## Neutral lipids of sham-operated mouse hearts by untargeted positive-ion LC-MS

Whole hearts from adult male C57BL/6J mice with a floxed but Cre-negative Pla2g6 gene, given a sham operation, were profiled by untargeted positive-ion liquid chromatography–mass spectrometry. This mode detects neutral lipids such as triacylglycerols, diacylglycerols, cholesteryl esters and ubiquinones, as well as acylcarnitines, as ammonium or proton adducts.

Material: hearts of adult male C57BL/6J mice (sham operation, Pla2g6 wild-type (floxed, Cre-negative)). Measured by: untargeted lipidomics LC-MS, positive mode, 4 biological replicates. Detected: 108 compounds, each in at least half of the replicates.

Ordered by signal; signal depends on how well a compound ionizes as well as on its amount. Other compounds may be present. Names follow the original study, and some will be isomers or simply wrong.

1. Coenzyme Q9
2. TG 54:5
3. TG 54:4
4. TG 52:3
5. TG 52:4
6. Coenzyme Q10
7. TG 54:3
8. TG 54:6
9. TG 56:7
10. TG 52:2
11. TG 56:4
12. TG 58:8
13. TG 58:9
14. DG 18:1_18:2
15. TG 56:8
16. TG 56:5
17. TG 50:2
18. TG 50:1
19. TG 58:7
20. TG 56:6
21. DG 18:2_18:2
22. DG 18:1_20:1
23. CE 18:2
24. TG 58:10
25. TG 56:3
26. DG 18:0_18:1
27. TG 54:2
28. TG 50:3
29. DG 18:1_18:1
30. DG 16:0_18:2
31. DG 20:1_20:1
32. DG 16:0_18:1
33. TG 58:4
34. DG 18:1_22:6
35. DG 18:2_22:1
36. TG 60:8
37. TG 52:5
38. DG 16:0_22:6
39. TG 60:9
40. DG 18:1_20:0
41. DG 18:2_20:1
42. DG 18:2_22:6
43. MG 18:1
44. TG 58:5
45. CE 20:4
46. TG 52:1
47. CE 18:1
48. TG 60:11
49. TG 60:12
50. TG 58:3
51. TG 48:1
52. MG 22:6
53. TG 48:0
54. DG 16:0_18:0
55. TG 50:4
56. TG 56:2
57. TG 60:7
58. TG 54:7
59. TG 48:2
60. TG 60:10
61. DG 16:0_16:0
62. DG 18:2_22:5
63. DG 18:1_20:4
64. DG 18:1_22:5
65. TG 62:13
66. TG 62:12
67. DG 22:1_22:6
68. CE 22:6
69. TG 62:14
70. TG 53:3
71. DG 20:1_22:1
72. DG 18:0_22:6
73. TG 55:4
74. TG 53:4
75. TG 60:4
76. CE 16:1
77. CE 20:5
78. CE 16:0
79. CAR 20:4
80. DG 18:2_24:1
81. DG 18:0_20:4
82. DG 18:0_18:0
83. DG 20:0_22:6
84. DG 18:2_20:4
85. DG 16:0_20:4
86. TG 51:3
87. TG 55:3
88. DG 18:1_20:3
89. TG 54:1
90. TG 51:2
91. DG 20:1_22:6
92. TG 50:0
93. DG 18:1_22:0
94. TG 53:2
95. DG 16:0_16:1
96. CAR 18:0
97. CAR 18:2
98. TG 48:3
99. CAR 18:1
100. CAR 16:0
101. TG 60:3
102. DG 18:1_19:0
103. DG 20:1_20:3
104. DG 20:3_22:6
105. TG 46:0
106. TG 52:6
107. DG 22:6_24:1
108. Sphingosine

Coenzyme Q9 gives a far stronger signal than coenzyme Q10, as expected in rodents, where Q9 is the main ubiquinone of mitochondria-rich heart muscle. Triacylglycerols with 52 to 56 carbons, rich in oleate and linoleate, make up most of the other strong signals, reflecting the lipid droplets cardiomyocytes use as fuel stores.